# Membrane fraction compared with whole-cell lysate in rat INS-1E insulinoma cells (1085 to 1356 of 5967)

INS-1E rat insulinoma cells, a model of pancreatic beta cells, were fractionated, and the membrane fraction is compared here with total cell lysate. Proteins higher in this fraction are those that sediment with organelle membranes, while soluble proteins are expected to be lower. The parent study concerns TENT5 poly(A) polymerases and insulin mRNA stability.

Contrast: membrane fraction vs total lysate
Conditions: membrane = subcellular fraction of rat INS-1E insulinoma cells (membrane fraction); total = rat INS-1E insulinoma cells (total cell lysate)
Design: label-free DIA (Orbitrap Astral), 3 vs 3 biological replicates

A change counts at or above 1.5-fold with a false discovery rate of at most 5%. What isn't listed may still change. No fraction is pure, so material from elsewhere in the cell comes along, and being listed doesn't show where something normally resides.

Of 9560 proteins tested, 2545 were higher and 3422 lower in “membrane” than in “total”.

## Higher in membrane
Gpr107 – Protein GPR107 — 2.3×, 3/3 agree
Tusc3 – Tumor suppressor candidate 3 — 2.3×, 3/3 agree
Coq8b – Atypical kinase COQ8B, mitochondrial — 2.3×, 3/3 agree
Uqcc1 – Ubiquinol-cytochrome c reductase complex assembly factor 1 — 2.3×, 3/3 agree
Glmp – Glycosylated lysosomal membrane protein — 2.3×, 3/3 agree
Agpat3 – 1-acylglycerol-3-phosphate O-acyltransferase 3 — 2.3×, 3/3 agree
Washc2c – WASH complex subunit 2C — 2.3×, 3/3 agree
Dcx – Doublecortin — 2.3×, 3/3 agree
Abcd1 – ATP-binding cassette sub-family D member 1 — 2.3×, 3/3 agree
Atf6 – Cyclic AMP-dependent transcription factor ATF-6 alpha — 2.3×, 3/3 agree
Camlg – Guided entry of tail-anchored proteins factor CAMLG — 2.3×, 3/3 agree
Ptpmt1 – Phosphatidylglycerophosphatase and protein-tyrosine phosphatase 1 — 2.3×, 3/3 agree
Pdha1 – Pyruvate dehydrogenase E1 component subunit alpha — 2.3×, 3/3 agree
Supv3l1 – ATP-dependent RNA helicase SUPV3L1, mitochondrial — 2.3×, 3/3 agree
Ubac2 – Ubiquitin-associated domain-containing protein 2 — 2.3×, 3/3 agree
Esrra – Steroid hormone receptor ERR1 — 2.3×, 3/3 agree
Reep4 – Receptor expression-enhancing protein 4 — 2.3×, 3/3 agree
Sqor – Sulfide:quinone oxidoreductase, mitochondrial — 2.3×, 3/3 agree
Far1 – Fatty acyl-CoA reductase — 2.3×, 3/3 agree
Mrps22 – Mitochondrial ribosomal protein S22 — 2.3×, 3/3 agree
Mrpl49 – Large ribosomal subunit protein mL49 — 2.3×, 3/3 agree
Fkbp15 – peptidylprolyl isomerase — 2.3×, 3/3 agree
Mtnap1 – Mitochondrial nucleoid associated protein 1 — 2.3×, 3/3 agree
Wfs1 – Wolframin ER transmembrane glycoprotein — 2.3×, 3/3 agree
Pdgfa – Platelet-derived growth factor subunit A — 2.3×, 3/3 agree
Tmem223 – Transmembrane protein 223 — 2.3×, 3/3 agree
Aup1 – Lipid droplet-regulating VLDL assembly factor AUP1 — 2.3×, 3/3 agree
Snx13 – Sorting nexin 13 — 2.3×, 3/3 agree
C2h3orf33 – Similar to human chromosome 3 open reading frame 33 — 2.3×, 3/3 agree
Hirip3 – HIRA interacting protein 3 — 2.3×, 3/3 agree
Kiaa0319 – KIAA0319 homolog — 2.3×, 3/3 agree
Mrps21 – Mitochondrial ribosomal protein S21 — 2.3×, 3/3 agree
Pex11b – Peroxisomal biogenesis factor 11 beta — 2.3×, 3/3 agree
Sgpl1 – Sphingosine-1-phosphate lyase 1 — 2.3×, 3/3 agree
Glt8d1 – Glycosyltransferase 8 domain-containing protein 1 — 2.3×, 3/3 agree
Lrp3 – LDL receptor related protein 3 — 2.3×, 3/3 agree
Ccdc47 – PAT complex subunit CCDC47 — 2.3×, 3/3 agree
Elovl7 – Very long chain fatty acid elongase 7 — 2.3×, 3/3 agree
Kat5 – Histone acetyltransferase KAT5 — 2.3×, 3/3 agree
Mrps5 – Small ribosomal subunit protein uS5m — 2.3×, 3/3 agree
Rnf157 – E3 ubiquitin ligase Rnf157 — 2.3×, 3/3 agree
Prorp – Mitochondrial ribonuclease P catalytic subunit — 2.3×, 3/3 agree
Atp9b – Probable phospholipid-transporting ATPase IIB — 2.3×, 3/3 agree
B3galt6 – Hexosyltransferase — 2.3×, 3/3 agree
Alg12 – Mannosyltransferase — 2.3×, 3/3 agree
Tgoln2 – Trans-golgi network protein 2 — 2.3×, 3/3 agree
Prok2 – Prokineticin-2 — 2.3×, 3/3 agree
Cers1 – Growth differentiation factor 1 — 2.3×, 3/3 agree
Gcgr – Glucagon receptor — 2.3×, 2/2 agree
Pisd – Phosphatidylserine decarboxylase proenzyme, mitochondrial — 2.3×, 3/3 agree
Rpn2 – Dolichyl-diphosphooligosaccharide--protein glycosyltransferase subunit 2 — 2.3×, 3/3 agree
Atp2a2 – Sarcoplasmic/endoplasmic reticulum calcium ATPase 2 — 2.3×, 3/3 agree
Coq8a – Atypical kinase COQ8A, mitochondrial — 2.3×, 3/3 agree
Cyp51a1 – Lanosterol 14-alpha demethylase — 2.3×, 3/3 agree
Nsdhl – Sterol-4-alpha-carboxylate 3-dehydrogenase, decarboxylating — 2.3×, 3/3 agree
Slc25a40 – Mitochondrial glutathione transporter SLC25A40 — 2.3×, 3/3 agree
Phf12 – PHD finger protein 12 — 2.3×, 3/3 agree
Bap1 – Ubiquitin carboxyl-terminal hydrolase BAP1 — 2.3×, 3/3 agree
Gpat4 – Glycerol-3-phosphate acyltransferase 4 — 2.3×, 3/3 agree
Slc25a16 – Solute carrier family 25 member 16 — 2.3×, 3/3 agree
Itprip – Inositol 1,4,5-trisphosphate receptor-interacting protein — 2.3×, 3/3 agree
Crat – Carnitine O-acetyltransferase — 2.3×, 3/3 agree
Jagn1 – Protein jagunal homolog 1 — 2.3×, 3/3 agree
Mboat2 – Membrane-bound glycerophospholipid O-acyltransferase 2 — 2.3×, 3/3 agree
Itpr3 – Inositol 1,4,5-trisphosphate-gated calcium channel ITPR3 — 2.3×, 3/3 agree
Znf384 – Zinc finger protein 384 — 2.3×, 3/3 agree
Hsd17b11 – Estradiol 17-beta-dehydrogenase 11 — 2.3×, 3/3 agree
Ep400 – E1A-binding protein p400 — 2.3×, 3/3 agree
Dhrs7 – Dehydrogenase/reductase 7 — 2.3×, 3/3 agree
Magt1 – Dolichyl-diphosphooligosaccharide--protein glycosyltransferase subunit MAGT1 — 2.3×, 3/3 agree
Gabrg2 – Gamma-aminobutyric acid receptor subunit gamma-2 — 2.3×, 3/3 agree
Get1 – Guided entry of tail-anchored proteins factor 1 — 2.3×, 3/3 agree
Vmp1 – Vacuole membrane protein 1 — 2.3×, 3/3 agree
Tmem190 – Transmembrane protein 238 — 2.3×, 3/3 agree
Tfb1m – rRNA adenine N(6)-methyltransferase — 2.3×, 3/3 agree
Tufm – Elongation factor Tu, mitochondrial — 2.3×, 3/3 agree
Afg3l1 – AFG3 (ATPase family gene 3)-like 1 — 2.3×, 3/3 agree
Scap – Sterol regulatory element-binding protein cleavage-activating protein — 2.3×, 3/3 agree
Slc10a3 – Solute carrier family 10, member 3 — 2.3×, 3/3 agree
Ptdss1 – Phosphatidylserine synthase 1 — 2.3×, 3/3 agree
Slc25a51 – Mitochondrial nicotinamide adenine dinucleotide transporter SLC25A51 — 2.3×, 3/3 agree
Nbas – NBAS subunit of NRZ tethering complex — 2.3×, 3/3 agree
Tmx2 – Thioredoxin-related transmembrane protein 2 — 2.3×, 3/3 agree
Alg6 – Dolichyl pyrophosphate Man9GlcNAc2 alpha-1,3-glucosyltransferase — 2.3×, 3/3 agree
Rhod – Ras homolog family member D — 2.3×, 3/3 agree
Zbtb2 – Zinc finger and BTB domain containing 2 — 2.3×, 3/3 agree
Ufl1 – E3 UFM1-protein ligase 1 — 2.3×, 3/3 agree
Alg10b – Dol-P-Glc:Glc(2)Man(9)GlcNAc(2)-PP-Dol alpha-1,2-glucosyltransferase — 2.3×, 3/3 agree
Cdk5rap1 – Mitochondrial tRNA methylthiotransferase CDK5RAP1 — 2.3×, 3/3 agree
Fzd6 – Frizzled-6 — 2.3×, 3/3 agree
Ghdc – GH3 domain containing — 2.3×, 3/3 agree
Mbd4 – Methyl-CpG-binding domain protein 4 — 2.3×, 3/3 agree
Dpy19l3 – Dpy-19 like C-mannosyltransferase 3 — 2.3×, 3/3 agree
Cds2 – Phosphatidate cytidylyltransferase 2 — 2.3×, 3/3 agree
Slc25a17 – Peroxisomal membrane protein PMP34 — 2.3×, 3/3 agree
Tada3 – Transcriptional adapter 3 — 2.3×, 3/3 agree
Acot13 – Acyl-CoA thioesterase 13 — 2.3×, 3/3 agree
Med4 – Mediator of RNA polymerase II transcription subunit 4 — 2.3×, 3/3 agree
Slc27a1 – long-chain-fatty-acid--CoA ligase — 2.3×, 3/3 agree
Afg1l – AFG1-like ATPase — 2.3×, 3/3 agree
B4galt7 – Beta-1,4-galactosyltransferase — 2.3×, 3/3 agree
Mrps27 – Small ribosomal subunit protein mS27 — 2.3×, 3/3 agree
Lias – Lipoyl synthase, mitochondrial — 2.3×, 3/3 agree
Maob – Amine oxidase [flavin-containing] B — 2.3×, 3/3 agree
Pofut1 – GDP-fucose protein O-fucosyltransferase 1 — 2.3×, 3/3 agree
Tmem18 – Transmembrane protein 18 — 2.3×, 3/3 agree
Vapb – Vesicle-associated membrane protein-associated protein B — 2.3×, 3/3 agree
Slc39a7 – Zinc transporter SLC39A7 — 2.3×, 3/3 agree
Nop58 – Nucleolar protein 58 — 2.3×, 3/3 agree
Gfer – FAD-linked sulfhydryl oxidase ALR — 2.3×, 3/3 agree
Ak3 – GTP:AMP phosphotransferase AK3, mitochondrial — 2.2×, 3/3 agree
Immp2l – Mitochondrial inner membrane protease subunit — 2.2×, 3/3 agree
Kcna2 – Potassium voltage-gated channel subfamily A member 2 — 2.2×, 3/3 agree
Sppl3 – Signal peptide peptidase like 3 — 2.2×, 3/3 agree
Tmed3 – Transmembrane emp24 domain-containing protein 3 — 2.2×, 3/3 agree
Sgpp1 – Sphingosine-1-phosphate phosphatase 1 — 2.2×, 3/3 agree
Clcn2 – Chloride channel protein 2 — 2.2×, 3/3 agree
Sdc2 – Syndecan-2 — 2.2×, 3/3 agree
Nfs1 – Cysteine desulfurase — 2.2×, 3/3 agree
Slc25a21 – Mitochondrial 2-oxodicarboxylate carrier — 2.2×, 3/3 agree
Atp5f1a – ATP synthase F(1) complex subunit alpha, mitochondrial — 2.2×, 3/3 agree
Mrpl1 – Large ribosomal subunit protein uL1m — 2.2×, 3/3 agree
Rdh13 – NADP-retinol dehydrogenase — 2.2×, 3/3 agree
Mtfr1l – Mitochondrial fission regulator 1-like — 2.2×, 3/3 agree
Zc3h15 – Zinc finger CCCH domain-containing protein 15 — 2.2×, 3/3 agree
Tmtc3 – dolichyl-phosphate-mannose--protein mannosyltransferase — 2.2×, 3/3 agree
Golga2 – Golgin A2 — 2.2×, 3/3 agree
Opa1 – Dynamin-like GTPase OPA1, mitochondrial — 2.2×, 3/3 agree
Hsd17b8 – (3R)-3-hydroxyacyl-CoA dehydrogenase — 2.2×, 3/3 agree
Odr4 – Protein odr-4 homolog — 2.2×, 3/3 agree
Antkmt – Adenine nucleotide translocase lysine methyltransferase — 2.2×, 3/3 agree
Asah2 – Neutral ceramidase — 2.2×, 3/3 agree
Cdkal1 – tRNA-t(6)A37 methylthiotransferase — 2.2×, 3/3 agree
Tmem39b – Transmembrane protein 39B — 2.2×, 3/3 agree
Mrps25 – Small ribosomal subunit protein mS25 — 2.2×, 3/3 agree
Pi4k2a – Phosphatidylinositol 4-kinase type 2-alpha — 2.2×, 3/3 agree

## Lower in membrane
Stk32c – Serine/threonine-protein kinase 32C — 17×, 3/3 agree
Snx2 – Sorting nexin-2 — 17×, 3/3 agree
Vps36 – Vacuolar protein-sorting-associated protein 36 — 17×, 3/3 agree
Pls1 – Plastin 1 — 17×, 3/3 agree
Ak1 – Uncharacterized protein — 17×, 3/3 agree
Inpp1 – Inositol polyphosphate 1-phosphatase — 17×, 2/2 agree
Coro7 – Coronin-7 — 17×, 3/3 agree
Map2k4 – mitogen-activated protein kinase kinase — 16×, 3/3 agree
Oga – Protein O-GlcNAcase — 16×, 3/3 agree
Uck2 – Uridine-cytidine kinase 2 — 16×, 3/3 agree
Ppp1r11 – E3 ubiquitin-protein ligase PPP1R11 — 16×, 2/2 agree
Cbr3 – Carbonyl reductase [NADPH] 3 — 16×, 3/3 agree
Uck1 – Uridine-cytidine kinase — 16×, 3/3 agree
Cip2a – Cellular inhibitor of PP2A — 16×, 3/3 agree
Chkb – Choline/ethanolamine kinase — 16×, 3/3 agree
Otud6b – ubiquitinyl hydrolase 1 — 16×, 3/3 agree
Adi1 – Acireductone dioxygenase — 16×, 3/3 agree
Ube2d3 – Ubiquitin-conjugating enzyme E2 D3 — 16×, 3/3 agree
Mtmr7 – Myotubularin related protein 7 — 16×, 3/3 agree
Park7 – Parkinson disease protein 7 homolog — 16×, 3/3 agree
Tbce – Tubulin-specific chaperone E — 16×, 3/3 agree
Mettl1 – tRNA (guanine-N(7)-)-methyltransferase — 16×, 3/3 agree
Ciao3 – Cytosolic iron-sulfur assembly component 3 — 16×, 3/3 agree
Ugdh – UDP-glucose 6-dehydrogenase — 16×, 3/3 agree
Cdv3 – Carnitine deficiency-associated gene expressed in ventricle 3 — 16×, 3/3 agree
Mtmr9 – Myotubularin-related protein 9 — 16×, 3/3 agree
Ttc9c – Tetratricopeptide repeat protein 9C — 16×, 3/3 agree
Snx6 – Sorting nexin — 16×, 3/3 agree
Chmp4b – Charged multivesicular body protein 4B — 16×, 3/3 agree
Nup85 – Nuclear pore complex protein Nup85 — 16×, 3/3 agree
Myo1e – Unconventional myosin-Ie — 16×, 2/2 agree
Mob1b – MOB kinase activator 1B — 16×, 3/3 agree
Aldh16a1 – Aldehyde dehydrogenase family 16 member A1 — 16×, 3/3 agree
Crip2 – Cysteine-rich protein 2 — 16×, 2/2 agree
Acly – ATP-citrate synthase — 16×, 3/3 agree
Stk39 – STE20/SPS1-related proline-alanine-rich protein kinase — 16×, 3/3 agree
Crkl – Crk-like protein — 16×, 3/3 agree
Chmp3 – Charged multivesicular body protein 3 — 16×, 3/3 agree
Tbc1d13 – TBC1 domain family member 13 — 16×, 3/3 agree
Sugt1 – Protein SGT1 homolog — 16×, 3/3 agree
Efl1 – Elongation factor-like GTPase 1 — 16×, 3/3 agree
Snx5 – Sorting nexin-5 — 16×, 3/3 agree
Dbndd2 – Dysbindin domain-containing protein 2 — 16×, 2/2 agree
Ogfod1 – Prolyl 3-hydroxylase OGFOD1 — 15×, 2/2 agree
Sik3 – Serine/threonine-protein kinase SIK3 — 15×, 3/3 agree
Ag2 – Uncharacterized protein C11orf96 homolog — 15×, 3/3 agree
ENSRNOG00000062438 – Importin N-terminal domain-containing protein — 15×, 2/2 agree
Dohh – Deoxyhypusine hydroxylase — 15×, 2/2 agree
Chuk – Inhibitor of nuclear factor kappa-B kinase subunit alpha — 15×, 3/3 agree
Cand1 – Cullin-associated NEDD8-dissociated protein 1 — 15×, 3/3 agree
Nedd4 – E3 ubiquitin-protein ligase — 15×, 3/3 agree
Psmd9 – 26S proteasome non-ATPase regulatory subunit 9 — 15×, 3/3 agree
Ercc6l – DNA excision repair protein ERCC-6-like — 15×, 3/3 agree
Rrm2b – ribonucleoside-diphosphate reductase — 15×, 3/3 agree
Ikbkg – NF-kappa-B essential modulator — 15×, 3/3 agree
Pcyt1a – Choline-phosphate cytidylyltransferase A — 15×, 3/3 agree
Capn2 – Calpain-2 catalytic subunit — 15×, 3/3 agree
Gnl1 – Guanine nucleotide-binding protein-like 1 — 15×, 3/3 agree
Ovca2 – Esterase OVCA2 — 15×, 3/3 agree
Brox – BRO1 domain-containing protein BROX — 15×, 3/3 agree
Mif – Macrophage migration inhibitory factor — 15×, 3/3 agree
Psmd10 – 26S proteasome non-ATPase regulatory subunit 10 — 15×, 2/2 agree
Glod4 – Glyoxalase domain-containing protein 4 — 15×, 3/3 agree
Ube2v1l1 – Ubiquitin conjugating enzyme E2 V1 — 15×, 3/3 agree
Chmp5 – Charged multivesicular body protein 5 — 15×, 3/3 agree
Calml4 – Calmodulin-like protein 4 — 15×, 2/2 agree
Ftsj1 – Putative tRNA (cytidine(32)/guanosine(34)-2'-O)-methyltransferase — 15×, 2/2 agree
Pdcl3 – Phosducin-like protein 3 — 15×, 3/3 agree
Fbxl15 – F-box/LRR-repeat protein 15 — 15×, 3/3 agree
Atxn7l3b – Ataxin 7-like 3B — 15×, 3/3 agree
Apeh – Acylamino-acid-releasing enzyme — 15×, 3/3 agree
Ppp6r2 – Protein phosphatase 6, regulatory subunit 2 — 15×, 3/3 agree
Hs1bp3 – HCLS1-binding protein 3 — 15×, 2/2 agree
Hif1an – Hypoxia inducible factor 1 subunit alpha inhibitor — 15×, 3/3 agree
Vsnl1 – Visinin-like protein 1 — 15×, 3/3 agree
Nup37 – Nucleoporin 37 — 14×, 3/3 agree
Ubr4 – Ubiquitin protein ligase E3 component n-recognin 4 — 14×, 3/3 agree
Slk – non-specific serine/threonine protein kinase — 14×, 3/3 agree
Xpot – Exportin-T — 14×, 3/3 agree
Pls3 – Plastin-3 — 14×, 3/3 agree
Rasa1 – Ras GTPase-activating protein 1 — 14×, 3/3 agree
Fabp3 – Fatty acid-binding protein, heart — 14×, 3/3 agree
Arfip1 – Arfaptin-1 — 14×, 3/3 agree
Cdk4 – Cyclin-dependent kinase 4 — 14×, 3/3 agree
Srr – Serine racemase — 14×, 2/2 agree
Arpc3 – Actin-related protein 2/3 complex subunit 3 — 14×, 3/3 agree
Acap2 – Arf-GAP with coiled-coil, ANK repeat and PH domain-containing protein — 14×, 2/2 agree
Pbdc1 – Polysaccharide biosynthesis domain containing 1 — 14×, 3/3 agree
Uchl3 – Ubiquitin carboxyl-terminal hydrolase isozyme L3 — 14×, 2/2 agree
Tppp – Tubulin polymerization-promoting protein — 14×, 2/2 agree
Map3k3 – Mitogen activated protein kinase kinase kinase 3 — 14×, 3/3 agree
Rfk – Riboflavin kinase — 14×, 3/3 agree
Braf – non-specific serine/threonine protein kinase — 14×, 3/3 agree
Kcmf1 – E3 ubiquitin-protein ligase KCMF1 — 14×, 3/3 agree
Dbnl – Drebrin-like protein — 14×, 3/3 agree
Limd2 – LIM domain containing 2 — 14×, 3/3 agree
Septin3 – Neuronal-specific septin-3 — 14×, 3/3 agree
Lmnb2 – Lamin B2 — 14×, 3/3 agree
Gatd1 – Glutamine amidotransferase-like class 1 domain-containing protein 1 — 14×, 3/3 agree
Armc6 – Armadillo repeat containing 6 — 14×, 3/3 agree
Ipo4 – Importin 4 — 14×, 3/3 agree
Hat1 – Histone acetyltransferase type B catalytic subunit — 14×, 3/3 agree
Rps6ka1 – Ribosomal protein S6 kinase — 14×, 3/3 agree
Ttc39c – Tetratricopeptide repeat domain 39C — 14×, 3/3 agree
Asb6 – Ankyrin repeat and SOCS box-containing 6 — 14×, 3/3 agree
Lpp – Lipoma-preferred partner homolog — 14×, 3/3 agree
Oxsr1 – Serine/threonine-protein kinase OSR1 — 14×, 3/3 agree
Nup107 – Nuclear pore complex protein — 14×, 3/3 agree
Ppp6r3 – Protein phosphatase 6, regulatory subunit 3 — 14×, 3/3 agree
Lypla2 – Acyl-protein thioesterase 2 — 14×, 3/3 agree
Stat5a – Signal transducer and activator of transcription — 14×, 3/3 agree
Ppp6c – Serine/threonine-protein phosphatase 6 catalytic subunit — 14×, 3/3 agree
Nudcd1 – NudC domain-containing protein 1 — 14×, 3/3 agree
Wdr54 – WD repeat domain 54 — 14×, 2/2 agree
Nup58 – Nucleoporin p58/p45 — 14×, 3/3 agree
Chmp1b2 – Charged multivesicular body protein 1B2 — 14×, 3/3 agree
Oxr1 – Oxidation resistance protein 1 — 14×, 2/2 agree
Fbxo22 – F-box protein 22 — 14×, 3/3 agree
Ncdn – Neurochondrin — 14×, 3/3 agree
Mtpn – Myotrophin — 14×, 2/2 agree
Asl – Argininosuccinate lyase — 14×, 2/2 agree
Ankfy1 – Ankyrin repeat and FYVE domain containing 1 — 14×, 3/3 agree
Setd6 – N-lysine methyltransferase SETD6 — 14×, 2/2 agree
Apip – Methylthioribulose-1-phosphate dehydratase — 14×, 2/2 agree
Clic4 – Chloride intracellular channel protein — 14×, 3/3 agree
Pgm2l1 – Phosphoglucomutase 2-like 1 — 14×, 2/2 agree
Dhfr – Dihydrofolate reductase — 14×, 3/3 agree
Pcnp – PEST proteolytic signal-containing nuclear protein — 13×, 3/3 agree
Nup43 – LOC683983 protein — 13×, 3/3 agree
Isoc1 – Isochorismatase domain-containing protein 1 — 13×, 3/3 agree
Crtc1 – CREB-regulated transcription coactivator 1 — 13×, 3/3 agree
Ric8b – Synembryn — 13×, 3/3 agree
Gpsm1 – G-protein-signaling modulator 1 — 13×, 3/3 agree
6430548M08Rikl – RIKEN cDNA 6430548M08 gene like — 13×, 2/2 agree
Rsu1 – Ras suppressor protein 1 — 13×, 3/3 agree
Mtr – Methionine synthase — 13×, 3/3 agree